## Proteome of the young adult mouse left atrium (1 to 391 of 5089)

The left atrium receives oxygenated blood from the lungs and passes it to the left ventricle. It was dissected from saline-perfused hearts of 3-month-old male C57BL/6J mice, and its proteins were measured by label-free data-independent acquisition mass spectrometry.

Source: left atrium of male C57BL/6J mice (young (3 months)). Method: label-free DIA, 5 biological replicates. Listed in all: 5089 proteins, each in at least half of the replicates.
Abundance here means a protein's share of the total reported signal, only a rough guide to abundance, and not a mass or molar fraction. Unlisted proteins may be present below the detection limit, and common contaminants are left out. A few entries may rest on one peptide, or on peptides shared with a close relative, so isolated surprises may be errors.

| gene | amount (%) |
| --- | --- |
| Atp5f1a | 4.6 |
| Myh6 | 3.2 |
| H4c1 | 2.8 |
| Myl2 | 2.2 |
| Mdh2 | 2.1 |
| Mdh1 | 1.7 |
| Fabp3 | 1.6 |
| Slc25a4 | 1.4 |
| Aco2 | 1.3 |
| Tnni3 | 1.3 |
| Cox6b1 | 1.3 |
| Alb | 1.3 |
| Idh2 | 1.2 |
| Atp2a2 | 1.2 |
| Atp5f1b | 1.1 |
| Atp5mf | 0.99 |
| Tnnt2 | 0.99 |
| Hadhb | 0.95 |
| Cox6c | 0.87 |
| Ckm | 0.85 |
| Actn2 | 0.81 |
| Nppa | 0.8 |
| Atp5po | 0.79 |
| Cs | 0.7 |
| Gapdh | 0.68 |
| Myl3 | 0.67 |
| Acaa2 | 0.64 |
| Hadh | 0.64 |
| Ckmt2 | 0.62 |
| Etfa | 0.61 |
| Acadm | 0.61 |
| Hbb-b1 | 0.58 |
| Vdac1 | 0.57 |
| Slc25a3 | 0.56 |
| Aldoa | 0.55 |
| Ldhb | 0.55 |
| Myl7 | 0.53 |
| Mb | 0.51 |
| Ndufa4 | 0.51 |
| Ndufa13 | 0.5 |
| Dlst | 0.49 |
| Hadha | 0.48 |
| Uqcrc2 | 0.47 |
| Atp5pb | 0.45 |
| Acadl | 0.45 |
| Etfb | 0.45 |
| Vim | 0.45 |
| Pdha1 | 0.44 |
| Cycs | 0.43 |
| Sdhb | 0.42 |
| Des | 0.42 |
| Acta1 | 0.4 |
| Mybpc3 | 0.39 |
| Pygm | 0.39 |
| Got2 | 0.39 |
| Atp5f1c | 0.38 |
| Ak1 | 0.37 |
| Ldb3 | 0.37 |
| Pgam2 | 0.36 |
| H1-4 | 0.34 |
| Vdac2 | 0.32 |
| Decr1 | 0.32 |
| Pkm | 0.31 |
| Sucla2 | 0.31 |
| Sdha | 0.31 |
| Col1a2 | 0.28 |
| Echs1 | 0.28 |
| Ogdh | 0.28 |
| Ndufv1 | 0.28 |
| Atp5f1e | 0.28 |
| Tpi1 | 0.27 |
| Cox4i1 | 0.27 |
| Acsl1 | 0.27 |
| Atp5mj | 0.27 |
| Got1 | 0.26 |
| Pdlim5 | 0.26 |
| Atp1a1 | 0.26 |
| Myoz2 | 0.25 |
| Eno3 | 0.25 |
| Cpt1b | 0.25 |
| Fh | 0.24 |
| Ndufs1 | 0.24 |
| Uqcrb | 0.23 |
| Idh3g | 0.23 |
| Eci1 | 0.23 |
| Hsp90ab1 | 0.23 |
| Ndufb7 | 0.23 |
| Vdac3 | 0.22 |
| Acadvl | 0.22 |
| Acat1 | 0.22 |
| Hspa8 | 0.21 |
| Atp5mg | 0.21 |
| Slc25a5 | 0.21 |
| Ndufa10 | 0.21 |
| Tufm | 0.21 |
| Ndufs7 | 0.2 |
| Etfdh | 0.2 |
| Ndufb11 | 0.2 |
| Ttn | 0.2 |
| Oxct1 | 0.2 |
| Tf | 0.19 |
| Cd36 | 0.19 |
| Casq2 | 0.19 |
| Hspd1 | 0.19 |
| Pgk1 | 0.19 |
| Ldha | 0.19 |
| Mtco2 | 0.18 |
| Nme2 | 0.18 |
| Ndufa9 | 0.18 |
| Atp5mk | 0.18 |
| Mtatp8 | 0.18 |
| Nipsnap2 | 0.18 |
| Fhl2 | 0.18 |
| Gpi | 0.18 |
| Slc25a11 | 0.17 |
| Slc25a12 | 0.17 |
| Acot13 | 0.17 |
| Ndufb3 | 0.16 |
| Ndufb8 | 0.16 |
| H2ac20/Hist2h2aa1 | 0.16 |
| Immt | 0.16 |
| Eef1a2 | 0.16 |
| Acads | 0.16 |
| Ndufa12 | 0.15 |
| Actb/Actg1 | 0.15 |
| Ndufb4 | 0.15 |
| H1-2/H1-3 | 0.15 |
| Cavin1 | 0.15 |
| Atp5me | 0.14 |
| Ndufa7 | 0.14 |
| Myl4 | 0.14 |
| Pdhb | 0.14 |
| Chchd3 | 0.14 |
| Cisd1 | 0.13 |
| Ndufs2 | 0.13 |
| Hspa5 | 0.12 |
| Gstm1 | 0.12 |
| Ndufs3 | 0.12 |
| Rab6a | 0.12 |
| Ppia | 0.12 |
| Crat | 0.12 |
| Anxa6 | 0.12 |
| Bdh1 | 0.12 |
| Gstm2 | 0.12 |
| Atp5pd | 0.12 |
| Srl | 0.12 |
| Selenbp1 | 0.12 |
| Col6a1 | 0.12 |
| Tpm1 | 0.12 |
| Macrod1 | 0.11 |
| Mtch2 | 0.11 |
| Dlat | 0.11 |
| Cox7c | 0.11 |
| Ndufb5 | 0.1 |
| Lmna | 0.1 |
| Cav1 | 0.1 |
| Col1a1 | 0.1 |
| Msn | 0.1 |
| Aldh2 | 0.1 |
| Myom1 | 0.1 |
| Ywhaz | 0.1 |
| Cfl1 | 0.099 |
| Hspa9 | 0.099 |
| Pfkm | 0.099 |
| Rab1b | 0.099 |
| Aldh6a1 | 0.098 |
| Suclg1 | 0.098 |
| Anxa2 | 0.095 |
| Pygb | 0.094 |
| Hba | 0.094 |
| Rps27a | 0.092 |
| Ndufs5 | 0.092 |
| Ivd | 0.091 |
| Idh3a | 0.091 |
| Akr1b1 | 0.091 |
| Hnrnpa2b1 | 0.091 |
| Slc25a20 | 0.09 |
| Pfn1 | 0.088 |
| Gnb2 | 0.086 |
| Auh | 0.086 |
| Slc25a13 | 0.085 |
| Acot2 | 0.084 |
| Apoo | 0.084 |
| Samm50 | 0.082 |
| Gsta4 | 0.078 |
| Rpl27a | 0.077 |
| Dld | 0.076 |
| Phb2 | 0.074 |
| Cryab | 0.074 |
| Pgm1 | 0.074 |
| Vcl | 0.074 |
| Eno1 | 0.073 |
| Ndufs4 | 0.072 |
| Acad10 | 0.071 |
| Ndufb9 | 0.071 |
| Prdx5 | 0.07 |
| Eef2 | 0.07 |
| Ndufa6 | 0.07 |
| Cpt2 | 0.069 |
| Hk1 | 0.068 |
| Rap1a/Rap1b | 0.068 |
| Sdhc | 0.068 |
| Hspg2 | 0.067 |
| Col6a2 | 0.066 |
| Nebl | 0.065 |
| Hsp90b1 | 0.065 |
| H1-0 | 0.065 |
| Capza2 | 0.064 |
| Serpinc1 | 0.063 |
| Tubb4b | 0.062 |
| Acss1 | 0.062 |
| Ckb | 0.061 |
| Fam162a | 0.061 |
| Hsd17b10 | 0.061 |
| Ehd4 | 0.061 |
| Uqcrc1 | 0.06 |
| Pln | 0.059 |
| Col4a2 | 0.059 |
| Fabp4 | 0.058 |
| Ephx2 | 0.058 |
| Cyc1 | 0.057 |
| Pdia3 | 0.056 |
| Cfl2 | 0.056 |
| Glud1 | 0.056 |
| Serpina1d | 0.056 |
| Mtnd1 | 0.056 |
| Prelp | 0.055 |
| Mybphl | 0.054 |
| Coq8a | 0.053 |
| Hibch | 0.053 |
| Gpx3 | 0.053 |
| Sorbs2 | 0.053 |
| Dstn | 0.052 |
| Prdx1 | 0.052 |
| Bcat2 | 0.051 |
| Gsto1 | 0.051 |
| Pcca | 0.051 |
| Phb1 | 0.05 |
| Oat | 0.05 |
| Dcn | 0.05 |
| Ugp2 | 0.049 |
| Clybl | 0.049 |
| Uqcrfs1 | 0.049 |
| Gpx4 | 0.048 |
| Aqp1 | 0.047 |
| Arf5 | 0.047 |
| Cltc | 0.046 |
| Gna13 | 0.046 |
| Flnc | 0.046 |
| Hspe1 | 0.046 |
| Eef1g | 0.045 |
| Rps16 | 0.045 |
| Rac1 | 0.045 |
| Dpysl2 | 0.045 |
| Rps6 | 0.045 |
| Hpx | 0.045 |
| Ech1 | 0.045 |
| Rpl18 | 0.044 |
| Ryr2 | 0.044 |
| Rps18 | 0.044 |
| Eci2 | 0.043 |
| Lama2 | 0.043 |
| Rpl11 | 0.043 |
| Gstk1 | 0.043 |
| Vcp | 0.042 |
| Arf3/Arf1 | 0.042 |
| Fga | 0.042 |
| Csrp3 | 0.042 |
| Sod2 | 0.042 |
| Atp1b1 | 0.041 |
| Rpl14 | 0.041 |
| Hsd17b8 | 0.041 |
| Rps9 | 0.041 |
| Srsf3 | 0.041 |
| Rpl7 | 0.041 |
| Anxa5 | 0.041 |
| Myl9 | 0.041 |
| Mtfp1 | 0.041 |
| Rpl12 | 0.04 |
| Rack1 | 0.04 |
| Trim72 | 0.04 |
| Sptan1 | 0.04 |
| Mpc2 | 0.04 |
| Cox7a1 | 0.04 |
| Rps3 | 0.04 |
| Rpl13 | 0.04 |
| Wdr1 | 0.04 |
| Atp5pf | 0.04 |
| Hsdl2 | 0.039 |
| Bgn | 0.039 |
| Ran | 0.039 |
| Hnrnpa3 | 0.039 |
| Ndufa11 | 0.039 |
| Pam | 0.038 |
| Dnm1l | 0.038 |
| Capzb | 0.038 |
| Myh11 | 0.038 |
| Qdpr | 0.038 |
| Suclg2 | 0.037 |
| Hsp90aa1 | 0.037 |
| Cox7a2 | 0.037 |
| Rpl22 | 0.037 |
| Apool | 0.036 |
| Ywhag | 0.036 |
| Rps4x | 0.036 |
| Esd | 0.036 |
| Gdi2 | 0.036 |
| Arpc4 | 0.036 |
| Prdx6 | 0.036 |
| Ndufa2 | 0.036 |
| Rpl36 | 0.035 |
| Dhrs4 | 0.035 |
| Sptbn1 | 0.035 |
| Mt-Cyb | 0.035 |
| Scp2 | 0.034 |
| Hnrnpk | 0.034 |
| Tagln | 0.034 |
| Fkbp3 | 0.034 |
| Rpl6 | 0.034 |
| Ppib | 0.034 |
| Pdk1 | 0.033 |
| Grhpr | 0.033 |
| Aifm1 | 0.033 |
| Actn4 | 0.033 |
| Rpl26 | 0.033 |
| Bsg | 0.033 |
| Tuba4a | 0.033 |
| Rpl24 | 0.033 |
| Eif4a2 | 0.032 |
| Pccb | 0.032 |
| Hspb7 | 0.032 |
| Rpl4 | 0.032 |
| C3 | 0.032 |
| Gyg1 | 0.032 |
| Sdr39u1 | 0.032 |
| Ehd2 | 0.032 |
| Iars2 | 0.031 |
| Tomm40 | 0.031 |
| Ces1d | 0.031 |
| Rplp0 | 0.031 |
| Chchd2 | 0.031 |
| Mccc1 | 0.031 |
| Fbn1 | 0.031 |
| Lamb2 | 0.031 |
| Pcbp1 | 0.03 |
| Pzp | 0.03 |
| Rpl10l/Rpl10 | 0.03 |
| Dnaja3 | 0.03 |
| Mccc2 | 0.03 |
| Plin4 | 0.03 |
| Ighg2b | 0.029 |
| Lonp1 | 0.029 |
| Adipoq | 0.029 |
| Dsp | 0.029 |
| Ndufb10 | 0.029 |
| Mfap4 | 0.029 |
| Gsn | 0.029 |
| Jup | 0.029 |
| Hnrnpa1 | 0.029 |
| Kyat3 | 0.029 |
| Naca | 0.028 |
| Tgm2 | 0.028 |
| Rps28 | 0.028 |
| Lrpprc | 0.028 |
| Vps26a | 0.028 |
| Nid1 | 0.028 |
| Adprhl1 | 0.028 |
| Sorbs1 | 0.027 |
| Me3 | 0.027 |
| Ssbp1 | 0.027 |
| Obscn | 0.027 |
| Pdhx | 0.027 |
| Rpl30 | 0.027 |
| Tagln2 | 0.027 |
| Rps19 | 0.027 |
| Ndufa5 | 0.027 |
| Acadsb | 0.027 |
| Maob | 0.027 |
| Pkp2 | 0.027 |
| Hk2 | 0.026 |
| Col5a1 | 0.026 |
| Rpl23 | 0.026 |
| Gatd3 | 0.026 |
| Pdk2 | 0.026 |
| Rab5c | 0.026 |
| Ca3 | 0.026 |
| Rhoa | 0.026 |
| Itgb1 | 0.026 |
| Hspa4 | 0.026 |
| Pgm5 | 0.025 |
| Rpl7a | 0.025 |

Atrial identity shows in natriuretic peptide A and the atrial isoform of myosin regulatory light chain 2 ranking among the abundant proteins, and vimentin is more prominent than in ventricle, consistent with a higher share of fibroblasts. Ventricular myosin light chains are also detected, which may partly reflect adjacent ventricular tissue in a small chamber; albumin and hemoglobin come from residual blood.